# Caenorhabditis elegans rpoa-2, DNA-directed RNA polymerase I subunit RPA2 homolog

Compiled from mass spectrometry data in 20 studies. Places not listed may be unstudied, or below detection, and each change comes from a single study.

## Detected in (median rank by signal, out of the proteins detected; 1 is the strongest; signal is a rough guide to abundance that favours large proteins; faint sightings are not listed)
L4 larva; rank 200 of 6000 (1 study)
young adult; rank 980 of 4900 (3 studies, 700 to 1000)
gonad; rank 710 of 2500 (1 study)
whole animal; rank 1400 of 5000 (3 studies, 1100 to 1400)
whole organism; rank 1900 of 4800 (4 studies, 1800 to 3000)
whole body; rank 2400 of 5200 (6 studies, 1400 to 3100)
larva; rank 2000 of 3300 (1 study)
gravid adult; rank 2400 of 3400 (1 study)

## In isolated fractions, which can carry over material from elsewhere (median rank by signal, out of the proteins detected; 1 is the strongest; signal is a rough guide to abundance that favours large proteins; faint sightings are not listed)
L4 larva, mitochondria; rank 1400 of 5900 (1 study)

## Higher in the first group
added Sip1 vs no added chaperone — insoluble fraction of lysate from non-synchronized hsp-17 deletion Caenorhabditis elegans heated at 37 °C — 3.1-fold (n=4)
tif-1A RNAi vs control RNAi at adult day 12 — whole adult Caenorhabditis elegans worms fed E. coli HT115 — 2-fold (n=5)
ncl-1 RNAi vs control RNAi at adult day 2 — whole adult Caenorhabditis elegans worms fed E. coli HT115 — 2.1-fold (n=5)
ncl-1 RNAi vs control RNAi at adult day 6 — whole adult Caenorhabditis elegans worms fed E. coli HT115 — 3-fold (n=5)
ncl-1 RNAi vs control RNAi at adult day 12 — whole adult Caenorhabditis elegans worms fed E. coli HT115 — 4.9-fold (n=5)

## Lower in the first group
added Hsp17 vs no added chaperone — soluble fraction of lysate from non-synchronized hsp-17 deletion Caenorhabditis elegans heated at 37 °C — 2.1-fold (n=4)
added Sip1 vs no added chaperone — soluble fraction of lysate from non-synchronized hsp-17 deletion Caenorhabditis elegans heated at 37 °C — 5.8-fold (n=4)
day 5 vs day 1 of adulthood, wild type — whole adult C. elegans worms — 2.9-fold (n=4)
day 15 vs day 1 of adulthood, wild type — whole adult C. elegans worms — 2-fold (n=4)
adult day 12 vs adult day 2, both control RNAi — whole adult Caenorhabditis elegans worms fed E. coli HT115 — 2.7-fold (n=5)

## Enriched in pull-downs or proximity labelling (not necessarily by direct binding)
Sip1 pull-down vs pre-immune serum control, at 20 °C — antiserum co-immunoprecipitations from lysate of mixed-stage Caenorhabditis elegans worms — 3.7-fold (n=3)
Hsp16.2 pull-down vs pre-immune serum control, at 20 °C — antiserum co-immunoprecipitations from lysate of mixed-stage Caenorhabditis elegans worms — 3.7-fold (n=3)

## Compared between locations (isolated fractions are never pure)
gonad vs intestine, single-worm tissue — Caenorhabditis elegans — quantified only in gonad, 1 worm (n=6)
gonad vs intestine, tissue pooled from five worms — Caenorhabditis elegans — 8.4-fold higher (n=4)